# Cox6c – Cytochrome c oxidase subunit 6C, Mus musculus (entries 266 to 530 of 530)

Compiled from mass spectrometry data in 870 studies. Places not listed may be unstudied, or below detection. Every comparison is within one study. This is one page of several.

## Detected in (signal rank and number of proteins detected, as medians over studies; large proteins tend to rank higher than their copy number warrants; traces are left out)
- activated splenocytes [no. 1300 of 5000 (1 study)]
- renal proximal tubule cells [no. 830 of 2000 (1 study)]
- RAW264.7 cells (Mus musculus with Streptococcus suis) [no. 990 of 2800 (1 study)]
- cortical thymic epithelial cells [no. 1000 of 2900 (1 study)]
- 2-cell embryo [no. 810 of 1800 (2 studies, 790 to 830)]
- cornea [no. 560 of 880 (1 study)]
- Pfa1 cells [no. 1200 of 4100 (1 study)]
- MH22a cells [no. 1500 of 6300 (1 study)]
- N9 microglia [no. 1600 of 6300 (1 study)]
- muscle stem cells [no. 1500 of 5900 (2 studies, 260 to 2800)]
- spinal cord stem cell cultures [no. 1400 of 4900 (1 study)]
- bone marrow neutrophils [no. 1200 of 3700 (2 studies)]
- T-cell blasts [no. 1300 of 4100 (1 study)]
- LLC cells [no. 1500 of 5500 (1 study)]
- cardiac endothelial cells [no. 920 of 2100 (1 study)]
- dorsal root ganglion macrophages [no. 860 of 1900 (1 study)]
- 1-cell embryo [no. 820 of 1500 (1 study)]
- lung neutrophils [no. 1300 of 3800 (1 study)]
- abscess interface (Mus musculus with Staphylococcus aureus) [no. 990 of 2200 (1 study)]
- cortical astrocytes [no. 1700 of 6500 (1 study)]
- splenic CD4+ T cells [no. 910 of 1700 (1 study)]
- neocortex [no. 1600 of 5100 (1 study)]
- B16 cells [no. 1700 of 5600 (1 study)]
- mesangial cells [no. 1300 of 3500 (1 study)]
- kidney abscess (Mus musculus with Staphylococcus aureus) [no. 1000 of 2100 (1 study)]
- back skin dermis [no. 980 of 1900 (1 study)]
- calvarial osteoblasts [no. 1600 of 4800 (1 study)]
- pericytes [no. 1600 of 5000 (1 study)]
- skin fibroblasts [no. 1700 of 5400 (1 study)]
- lung adenocarcinoma cells [no. 1800 of 5500 (1 study)]
- blood basophils [no. 1400 of 3700 (1 study)]
- reprogrammed hepatocytes [no. 1500 of 3800 (1 study)]
- glomerular endothelial cells [no. 1500 of 4000 (1 study)]
- NSC-34 cells [no. 1900 of 6300 (1 study)]
- cortical neurons (Mus musculus with West Nile virus) [no. 1700 of 4800 (1 study)]
- podocytes [no. 1500 of 3500 (1 study)]
- synovial fluid cells [no. 1400 of 3100 (1 study)]
- MPC3 cells [no. 1300 of 2500 (1 study)]
- hippocampal slice culture [no. 1100 of 1800 (1 study)]
- paw skin [no. 2100 of 6900 (2 studies, 1500 to 2800)]
- lymph node fibroblastic reticular cells [no. 1400 of 2800 (1 study)]
- urine [no. 1200 of 2000 (1 study)]
- ear dermis [no. 1200 of 2000 (1 study)]
- lung fibroblasts [no. 2400 of 7100 (1 study)]
- induced regulatory T cells [no. 1800 of 3800 (1 study)]
- colon epithelium (Mus musculus with Citrobacter rodentium) [no. 2500 of 6300 (1 study)]
- forepaw [no. 1900 of 3500 (1 study)]
- iKras PDAC cells [no. 2300 of 5100 (1 study)]
- spleen T cells [no. 1900 of 3300 (1 study)]
- activated B cells [no. 3000 of 7800 (2 studies, 600 to 5400)]
- liver sinusoidal endothelial cells [no. 2800 of 6500 (1 study)]
- B16-F10 cells [no. 2900 of 7400 (1 study)]
- embryo head [no. 3100 of 7400 (1 study)]
- kidney glomerulus [no. 3700 of 8800 (1 study)]
- retinal progenitor cells [no. 2800 of 4700 (1 study)]

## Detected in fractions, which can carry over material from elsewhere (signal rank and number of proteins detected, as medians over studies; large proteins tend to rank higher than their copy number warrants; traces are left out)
- striatum, synaptic membranes [no. 8 of 2700 (2 studies, 7 to 9)]
- heart, amyloid fibrils [no. 6 of 310 (1 study)]
- prefrontal cortex, synaptic membranes [no. 24 of 3100 (1 study)]
- brown adipocytes, mitochondria [no. 33 of 3200 (1 study)]
- inferior colliculus, synaptosome-enriched P2 fraction [no. 48 of 4700 (1 study)]
- cerebellum, synaptic membranes [no. 41 of 3000 (1 study)]
- bone marrow, membranes [no. 85 of 8500 (1 study)]
- skeletal muscle, mitochondria [no. 27 of 680 (2 studies, 10 to 44)]
- hippocampus, autophagic vesicles [no. 45 of 1800 (1 study)]
- heart, mitochondria [no. 40 of 890 (16 studies, middle half 18 to 52)]
- cortical neuron soma, soma [no. 110 of 5800 (1 study)]
- stem cells, chromatin [no. 100 of 4300 (1 study)]
- brain, mitochondria [no. 76 of 2400 (3 studies, 73 to 570)]
- GT1-7 cells, light organelle pellet [no. 93 of 3500 (1 study)]
- hippocampus, synaptic membranes [no. 89 of 2900 (1 study)]
- heart, membranes [no. 110 of 3800 (2 studies, 19 to 200)]
- skeletal muscle, soluble fraction [no. 110 of 3100 (1 study)]
- heart, integral membranes [no. 63 of 1100 (1 study)]
- cerebral cortex, synaptosomes [no. 180 of 8100 (1 study)]
- GT1-7 cells, mitochondria [no. 120 of 3400 (1 study)]
- liver, membranes [no. 130 of 3500 (1 study)]
- small intestinal epithelial cells, membranes [no. 190 of 6400 (1 study)]
- brain and spinal cord, myelin [no. 170 of 4400 (1 study)]
- hippocampus, synaptosomes [no. 140 of 3100 (5 studies, 84 to 630)]
- striatum, synaptosomes [no. 230 of 7800 (1 study)]
- synaptosomes [no. 130 of 2300 (2 studies, 63 to 200)]
- sciatic nerve, myelin [no. 92 of 1000 (1 study)]
- hepatic stellate cells, membranes [no. 180 of 3900 (1 study)]
- cerebral cortex, synaptic fraction [no. 120 of 1700 (1 study)]
- kidney, mitochondria [no. 100 of 1100 (2 studies, 58 to 150)]
- brown adipose tissue, mitochondria [no. 100 of 1100 (6 studies, 37 to 160)]
- brain, synaptosomes [no. 150 of 1800 (1 study)]
- frontal cortex, synaptosomes [no. 200 of 3000 (1 study)]
- brain, extracellular vesicles [no. 140 of 1300 (3 studies, 100 to 870)]
- brain, synaptoneurosomes [no. 250 of 4300 (1 study)]
- testis, extracellular vesicles [no. 87 of 500 (1 study)]
- liver, mitochondria [no. 170 of 1800 (8 studies, middle half 77 to 190)]
- skeletal muscle, integral membranes [no. 130 of 1100 (1 study)]
- skeletal muscle, insoluble fraction [no. 200 of 1800 (1 study)]
- kidney, nuclear extract [no. 400 of 7200 (1 study)]
- embryonic stem cells, nucleus [no. 390 of 6700 (1 study)]
- brain, myelin [no. 130 of 640 (3 studies, 120 to 160)]
- kidney, integral membranes [no. 220 of 1700 (1 study)]
- cerebellar neurons, axons [no. 180 of 1100 (1 study)]
- hippocampus, P2 membrane fraction [no. 290 of 2900 (1 study)]
- cerebral cortex, synaptoneurosomes [no. 420 of 5500 (2 studies, 160 to 690)]
- adipocytes, extracellular vesicles [no. 250 of 1800 (1 study)]
- intestinal organoids, mitochondria [no. 310 of 2700 (1 study)]
- gonadal white adipocytes, culture medium [no. 500 of 6900 (1 study)]
- liver, nuclear extract [no. 500 of 6500 (1 study)]
- splenic dendritic cells, intracellular compartment [no. 240 of 1500 (1 study)]
- RAW264.7 cells, phagosomes [no. 350 of 2800 (1 study)]
- spleen, integral membranes [no. 310 of 2200 (1 study)]
- retina, membranes [no. 350 of 2600 (2 studies, 270 to 440)]
- cortical neuron neurites, neurites [no. 470 of 4500 (1 study)]
- striatum synaptosomes, synaptosomes [no. 360 of 2500 (1 study)]
- tail tendon, soluble fraction [no. 360 of 2600 (1 study)]
- spinal cord, insoluble fraction [no. 440 of 3800 (1 study)]
- cerebral cortex, synaptic membranes [no. 240 of 1100 (1 study)]
- lung, extracellular vesicles [no. 380 of 2600 (1 study)]
- splenic dendritic cells, plasma membrane [no. 280 of 1400 (1 study)]
- kidney, extracted fraction [no. 420 of 2300 (1 study)]
- forebrain, integral membranes [no. 410 of 1900 (1 study)]
- cortical neurons, axons [no. 320 of 1100 (1 study)]
- embryonic fibroblasts, membranes [no. 610 of 3700 (1 study)]
- heart, decellularized extracellular matrix [no. 520 of 2600 (1 study)]
- Neuro-2a cells, soluble fraction [no. 370 of 1300 (1 study)]
- intestine, integral membranes [no. 480 of 1900 (1 study)]
- bone marrow-derived macrophages, phagosomes [no. 540 of 2100 (1 study)]
- cerebral cortex, cytosol [no. 1100 of 8200 (1 study)]
- urinary bladder, integral membranes [no. 520 of 1800 (1 study)]
- brain, membranes [no. 760 of 3700 (4 studies, 200 to 930)]
- retina photoreceptor segments, photoreceptor segments [no. 690 of 3000 (1 study)]
- brain, pericentric heterochromatin [no. 670 of 2800 (1 study)]
- heart left ventricle, soluble fraction [no. 780 of 3800 (1 study)]
- lung, nuclear extract [no. 1200 of 7400 (1 study)]
- T-cell blasts, exosomes [no. 820 of 3100 (1 study)]
- brain, nucleus [no. 860 of 3100 (1 study)]
- gastrocnemius muscle, soluble fraction [no. 1000 of 4300 (1 study)]
- small intestinal epithelial cells, cytosol [no. 1300 of 4900 (1 study)]
- brain microvessels, microvascular fragments [no. 2000 of 9100 (1 study)]

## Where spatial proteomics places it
- mitochondrion [cortical neurons, primary neurons, kidney, liver, tibialis anterior muscle, E14TG2a cells]

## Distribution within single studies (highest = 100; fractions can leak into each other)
- right ventricle 100, left ventricle 57, right atrium 24, left atrium 23
- heart 100, kidney 52, telencephalon 40, liver 36, down to spleen 23
- kidney 100, brain 69, liver 51
- kidney 100, lung 23, spleen 18, thymus 4
- skeletal muscle 100, muscle-tendon junction 98, tendon 11
- heart 100, skeletal muscle 41, kidney 31, brain 31, down to spleen 5
- dorsal spinal cord 100, sciatic nerve 96, dorsal root ganglion 96, paw skin 4
- retina 100, cone photoreceptors 76, rod photoreceptors 28
- fractions of 4T1 cells: motile vesicles 100, blebbisomes 86, 2800 g pellet 84, large extracellular vesicles 17, down to small extracellular vesicles 1

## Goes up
- splenic follicular B cells from mice, sorted and activated in culture with anti-IgM and IL-4 for 24 h; Myc knockout vs control: 1.8x (n=3)
- aorta segments of adult male Ldlr-/- mice; angiotensin II infusion vs saline: 1.9x (n=48)
- mouse Ba/F3 cells expressing FLT3-ITD with the insertion in the juxtamembrane domain; quizartinib (24 h) vs untreated: 1.5x (n=4)
- brain of C57BL/6J mice; 4 weeks vs 1 week of age: 3.2x (n=9)
- primary CD4+ T cells from mice transduced with an empty vector; CD3/CD28 activation for 48 h vs non-stimulated, empty vector: 1.6x (n=4)
- mouse embryonic fibroblasts and early iPSC colonies during reprogramming with Yamanaka factors; CYLD-deficient vs wild-type, day 3 of reprogramming: 3.1x (n=3)
- mouse embryonic fibroblasts and early iPSC colonies during reprogramming with Yamanaka factors; CYLD-deficient vs wild-type, day 4 of reprogramming: 2.6x (n=3)
- mouse embryonic stem cells (E14TG2a) differentiated towards epiblast-like cells; 24 h of epiblast-like cell induction vs untreated: 1.6x (n=4)
- kidney of adult male C57Bl6 mice; 30% caloric restriction vs ad libitum feeding, both with vehicle: 1.5x (n=5)
- kidney of C57BL/6J mice; 4 weeks vs 1 week of age: 3.1x (n=10)
- leukemia stem cell-enriched GFP+Kit+ bone marrow cells from mice transplanted with LSK cells transduced with an oncogene; AML1-ETO-driven vs MLL-AF9-driven leukemia: 1.7x (n=4)
- liver of C57BL/6J mice; 4 weeks vs 1 week of age: 1.8x (n=10)
- distant normal liver tissue of mice with hepatocellular carcinoma; HCC recurrence vs no recurrence: 1.6x (n=7)
- quiescent primary lung fibroblasts from mice, grown to confluence in culture; 32 °C vs 37 °C, both in 350 mOsm/l medium: 1.5x (n=2)
- allograft tumors of mouse melanoma cells grown in C57BL/6 mice; Ndufs4 knockout vs non-targeting control: 1.4x (n=4)
- neocortex lysate of CD-1 mice; E15.5 vs E14: 1.9x (n=3)
- mouse NIH/3T3 fibroblasts; cycloheximide vs control: 2x (n=4)
- primary hepatocytes isolated from liver of adult male C57BL/6NTac mice and 2D-cultured vs liver of adult male C57BL/6NTac mice; 24 h 2D culture of primary hepatocytes vs whole liver: 2.6x (n=8)
- subcutaneous white adipose tissue of male C57BL/6J mice; cold (5 °C) vs thermoneutral (30 °C), 3 weeks: 3.9x (n=5)
- white adipose tissue of mice; 5% protein vs 20% protein diet, both high-carbohydrate, wild type: 2.9x (n=4)

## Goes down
- primary B cells from mouse lymph nodes; activated vs naive: 2.1x (n=3)
- B cells purified from lymph nodes of adult C57BL/6 mice; anti-IgM + anti-CD40 (40 h) vs naive: 1.6x (n=3)
- B cells purified from lymph nodes of adult C57BL/6 mice; anti-IgM + anti-CD40 + IL-4 (40 h) vs naive: 1.6x (n=3)
- B cells purified from lymph nodes of adult C57BL/6 mice; anti-IgM + IL-4 (40 h) vs naive: 1.6x (n=3)
- bone marrow-derived macrophages from mice; LPS (48 h) vs untreated, wild type: 2x (n=3)
- crude mitochondrial fraction from brown adipose tissue of adult mice; cold (6 °C) for 7 days vs thermoneutrality (30 °C): 1.5x (n=3)
- brown adipose tissue of adult mice; germline Ucp1 knockout vs wild type: 2.1x (n=8)
- isolated colonic epithelial cells of mice; Citrobacter rodentium infection (14 days) vs uninfected, in epithelial Dhps-deleted mice: 1.8x (n=3)
- EpCAM+ colonic epithelial cells sorted from distal colon of C57BL/6 mice; wild-type C. rodentium-attached cells (6 dpi) vs uninfected: 1.7x (n=3)
- EpCAM+ colonic epithelial cells sorted from distal colon of C57BL/6 mice; CRM12 C. rodentium-attached cells (6 dpi) vs uninfected: 1.4x (n=3)
- in vitro activated cytotoxic T lymphocytes from mouse, maintained in IL-2; Usp30 knockout vs wild type, IL-2 maintained: 7.3x (n=4)
- in vitro activated cytotoxic T lymphocytes from mouse, maintained in IL-2; Usp30 knockout vs wild type, both restimulated with anti-CD3 for 4.5 h: 5.6x (n=4)
- in vitro activated cytotoxic T lymphocytes from mouse, maintained in IL-2; Usp30 knockout vs wild type, both restimulated with anti-CD3 for 4.5 h plus cycloheximide: 8.3x (n=4)
- mouse embryonic fibroblasts and early iPSC colonies during reprogramming with Yamanaka factors; day 3 vs day 0 of reprogramming, wild-type: 3.1x (n=3)
- mouse embryonic fibroblasts and early iPSC colonies during reprogramming with Yamanaka factors; day 3 vs day 0 of reprogramming, CYLD-deficient: 1.7x (n=3)
- mouse embryonic fibroblasts; 1.5 mM IMT (48 h) vs untreated control: 1.6x (n=4)
- forepaws of mice; RDEB vs wild type, 10 weeks old: 2.5x (n=3)
- gastrocnemius muscle of adult male mice; COX10 knockout vs wild type: 7.5x (n=3)
- ultrapure mitochondria isolated from hearts of 11-week-old mice; Ssbp1 knockout vs control: 2.3x (n=5)
- ultrapure mitochondria isolated from hearts of 17-week-old mice; Ssbp1 knockout vs control: 8.4x (n=5)
- heart tissue of mice; heterozygous Chchd10 mutant knock-in vs wild type: 3.7x (n=4)
- heart of young mice; cardiac-specific Cox10 knockout vs wild type: 18x (n=5)
- Percoll-purified mitochondria from hearts of mice; Polrmt knockout vs control: 4.9x (n=9)
- Percoll-purified mitochondria from hearts of mice; Tfam knockout vs control: 6.8x (n=2)
- Percoll-purified mitochondria from hearts of mice; Mterf4 knockout vs control: 16x (n=4)
- Percoll-purified mitochondria from hearts of mice; Lrpprc knockout vs control: 16x (n=3); this study has 2 more such comparisons
- hearts of mice; AAV wild-type Rbm20 vs PBS, in wild-type mice: 1.4x (n=4)
- NP-40 soluble fraction of left ventricles of 14-17 week old mice; Rbm20 P635L knock-in vs wild type: 1.4x (n=6)
- NP-40 soluble fraction of left ventricles of 14-17 week old mice; Rbm20 R636Q knock-in vs wild type: 1.4x (n=6)
- left ventricular heart tissue of mice with cardiomyocyte-selective Rhot1/2 deletion or controls; cardiomyocyte Rhot1/2 knockout vs control, at 4 weeks of age: 1.4x (n=6)
- immortalized bone-marrow-derived macrophages from mice; Pam3CSK4 (100 ng/mL, 6 h) vs untreated: 3.5x (n=3)
- immortalized bone-marrow-derived macrophages from mice; transfected Kdo2-lipid A (1 ng/mL, 24 h) vs untreated: 4.2x (n=3)
- immortalized bone-marrow-derived macrophages from mice; Pam3CSK4 priming then transfected Kdo2-lipid A vs untreated: 3.6x (n=3)
- immortalized bone-marrow-derived macrophages from mice; Pam3CSK4 priming then transfected lipid IVa vs untreated: 3.6x (n=3)
- inguinal white adipose tissue of adult male C57BL/6J mice; high-fat diet-induced obesity vs chow-fed control: 2.5x (n=5)
- intestinal epithelial cells isolated from the colon of mice; wild-type Citrobacter rodentium infection vs uninfected: 1.4x (n=2)
- kidney of adult mice; unilateral ureteral obstruction vs sham operation: 4x (n=5)
- kidney of 21-month-old male C57BL/6J mice; young plasma sEV injection vs PBS injection: 1.4x (n=4)
- whole lenses of postnatal day 30 C57BL/6J mice vs whole lenses of postnatal day 1 C57BL/6J mice; postnatal day 30 vs postnatal day 1, wild type: 1.8x (n=3)
- mitochondria isolated from liver of adult C3H/HeJ mice; DEN-induced tumor vs nontumor tissue of DEN-treated mice: 1.8x (n=9)
- liver of C57BL/6N-background mice; Apc/Smad4 intestinal cancer cachexia vs wild-type littermates, males: 1.3x (n=2)
- liver of BALB/c nude mice; SEKI melanoma xenograft cachexia vs tumour-free controls, females: 1.4x (n=2)
- liver of male C57BL/6 mice; CCl4 vs olive oil control: 1.3x (n=3)
- liver of LAP-tTA/tetO-MYC mice; MYC-driven hepatocellular carcinoma (MYC on) vs normal liver (MYC off): 4.1x (n=9)
- liver tissue of adult male C57BL/6N mice on a chow diet; IMT vs vehicle, both on a chow diet: 4.4x (n=3)
- liver tissue of adult male C57BL/6N mice on a high-fat diet; IMT vs vehicle, both on a high-fat diet: 4x (n=3)
- ultrapure mitochondria isolated from liver of adult male C57BL/6N mice on a chow diet; IMT vs vehicle, both on a chow diet: 3.8x (n=3)
- ultrapure mitochondria isolated from liver of adult male C57BL/6N mice on a high-fat diet; IMT vs vehicle, both on a high-fat diet: 3.9x (n=3)
- liver of mice; advanced NASH (fibrotic) vs normal: 1.7x (n=8)
- liver of mice; liver-specific Lonp1 knockout vs wild type: 2.7x (n=3)
- lung tissue of mice; bleomycin vs saline, in Vcan heterozygous mice: 1.7x (n=3)
- mouse macrophages in culture; Neisseria OMVs (50 µg/mL, 24 h) vs PBS: 1.7x (n=3)
- SILAC heavy-labelled mouse MIN6 insulinoma cells; lean-mouse adipocyte EVs (ultracentrifugation) vs vehicle: 1.6x (n=4)
- mouse NIH-3T3 fibroblasts; valinomycin vs vehicle: 2.2x (n=3)
- mouse NIH-3T3 fibroblasts; valinomycin with oleic acid vs valinomycin alone: 1.6x (n=3)
- YFP-high sorted Purkinje neurons of mice; Mfn2 knockout vs control, at 8 weeks: 1.9x (n=3)
- phagosomes isolated from RAW264.7 mouse macrophages; IFN-γ activation vs resting: 2.4x (n=3)
- right ventricle of mice; Pkp2 conditional knockout vs control: 2.1x (n=5)
- skeletal muscle of C57BL/6N mice; CAG-TFAM overexpression vs control: 4.6x (n=4)
- sperm from the cauda epididymis of 8-week-old male mice; Tmem232 knockout vs wild type: 1.5x (n=3)
- striatum of 30-week-old male mice; PolgA mtDNA mutator vs wild type, both sedentary: 1.3x (n=4)

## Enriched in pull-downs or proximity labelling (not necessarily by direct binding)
- Strep-Tactin pull-downs from short-term expanded OT-I CD8+ T cells of mice; CD3ζ-OST pull-down vs untagged control, both stimulated with N4 for 30 s: 3x (n=3)
- anti-FLAG pull-downs from mouse embryonic fibroblasts; HDAC1-FLAG pull-down vs control pull-down: 3.1x (n=4)
- anti-DBT immunoprecipitates from heart lysates of mice; DBT antibody IP vs IgG IP, wild-type mice: quantified only in DBT IP WT (n=3)
- streptavidin pull-downs from mouse N2a cells stably expressing myc-APEX2-CCNF; APEX2-CCNF biotinylation with biotin-phenol vs without biotin-phenol: 3.8x (n=3)
- anti-FLAG pull-downs from cultured mouse primary neurons; FLAG-Egr1-uORF pull-down vs NIF control pull-down, without cLTP: 3.6x (n=3)
- anti-FLAG pull-downs from cultured mouse primary neurons; FLAG-Egr1-uORF pull-down vs NIF control pull-down, with 1 h cLTP: 3x (n=3)
- sciatic nerve axoplasm of mice, pulled down with biotinylated RNA; B2 SINE 5' fragment RNA pull-down vs biotin-only pull-down: 3.6x (n=3)
- sciatic nerve axoplasm of mice, pulled down with biotinylated RNA; B2 SINE 3' fragment RNA pull-down vs biotin-only pull-down: 2.8x (n=3)

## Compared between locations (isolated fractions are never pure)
- Mus musculus 4T1 cells; big EVs vs small EVs: quantified only in big EVs (n=3)
- extracellular vesicles from mouse 4T1 breast cancer cells; MoVes vs small EVs: 130x higher (n=3)
- extracellular vesicles from mouse 4T1 breast cancer cells; MoVes vs large EVs: 5x higher (n=3)
- Mus musculus brain; MDVs vs parental mitochondria, PINK1 wild-type: 7x higher (n=3)
- Mus musculus brain; MDVs vs parental mitochondria, PINK1 knockout: 9.9x higher (n=3)
- Mus musculus; GFP-positive interneurons vs GFP-negative cells, both sham: 1.6x lower (n=6)
- Mus musculus mitochondria; heart vs brown adipose tissue: 4.4x higher (n=5)
- Mus musculus; heart vs skeletal muscle: 2.6x higher (n=4)
- Mus musculus; kidney vs brain: 1.6x higher (n=2)
- Mus musculus nuclear extract; kidney vs liver, ZT7: 2.8x higher (n=3)
- Mus musculus nuclear extract; kidney vs liver, ZT10: 2x higher (n=3)
- heart tissue of mice; left atrium vs left ventricle: 2.5x lower (n=3)
- Mus musculus; Lgr5-high cells vs Lgr5-low cells: 1.5x lower (n=12)
- Mus musculus mitochondria; liver vs heart: 3.4x lower (n=5)
- Mus musculus; liver vs kidney: 1.4x lower (n=4)
- Mus musculus; liver vs brain: 1.4x lower (n=2)
- Mus musculus; lung vs kidney: 5.2x lower (n=3)
- Mus musculus membranes; lung vs liver: 3.1x lower (n=3)
- Mus musculus nuclear extract; lung vs liver, ZT10: 3.2x lower (n=3)
- Mus musculus; pDC vs cDC1: 2.1x lower (n=4)
- Mus musculus; outer nuclear layer vs photoreceptor segments, in control mice: 7.5x lower (n=6)
- heart tissue of mice; right atrium vs right ventricle: 3.8x lower (n=3)
- Mus musculus T-cell blasts; TIS vs parental cell lysate: 6.1x lower (n=3)
- Mus musculus T-cell blasts; exosomes vs parental cell lysate: 3.2x higher (n=3)
- Mus musculus T-cell blasts; exosomes vs parental cell lysate: quantified only in CD8 T cells (n=3)
- Mus musculus; telencephalon vs cerebellum: 1.5x higher (n=4)
- soleus muscle of mice, dissected into parts; tendon vs central muscle: 8.5x lower (n=4)
- soleus muscle of mice, dissected into parts; tendon vs muscle-tendon junction: 9.2x lower (n=4)
- Mus musculus; thymus vs spleen: 4.8x lower (n=3)

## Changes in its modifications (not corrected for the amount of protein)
- S2 phosphorylation (Q9CPQ1): liver of mice; long-acting glucagon analogue vs vehicle, chow diet: 2.6x higher (n=4)